**Homo sapiens SLC37A1, Glucose-6-phosphate exchanger SLC37A1 [P57057]**

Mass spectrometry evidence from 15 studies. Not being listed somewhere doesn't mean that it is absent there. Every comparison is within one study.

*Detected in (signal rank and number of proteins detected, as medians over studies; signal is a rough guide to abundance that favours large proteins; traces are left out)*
blastocyst: no. 1300 of 5800 (1 study)
patient-derived tumoroids: no. 1400 of 6600 (1 study)
iPSC-derived macrophages: no. 3400 of 9100 (1 study)
platelets: no. 2200 of 3500 (3 studies, 1400 to 2600)
blood platelets: no. 2500 of 4100 (1 study)
iPSC-derived cardiomyocytes: no. 5000 of 11000 (1 study)
HepG2 cells: no. 4800 of 7800 (1 study)
peripheral blood mononuclear cells: no. 4500 of 6600 (1 study)

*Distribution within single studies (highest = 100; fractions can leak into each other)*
HCC1954 cells 100, MCF7 cells 99, HCC1187 cells 95, SK-BR-3 cells 93, down to BT-549 cells 41
MCF7 cells 100, HCC1419 cells 96, BT-20 cells 70, T47D cells 57, down to HCC1143 cells 23
SUP-B15 cells 100, TALL-104 cells 89, RCH-ACV cells 87, COG-LL-394h cells 80, down to MOLT-4 cells 24

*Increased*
day 17 of differentiation vs day 0, in human induced pluripotent stem cells differentiated into keratinocytes in culture: 1.9× (n=5)
IFN-γ (24 h) vs no IFN-γ, both with negative control siRNA, in human NCI-H1944 lung adenocarcinoma cells: 1.5× (n=3)

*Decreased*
passage 0 vs day 17 of differentiation, in human induced pluripotent stem cells differentiated into keratinocytes in culture: quantified only in Day 17 (n=5)
squamous cell carcinoma vs adenocarcinoma, in early-stage non-small cell lung cancer tumours: 1.5× (n=32)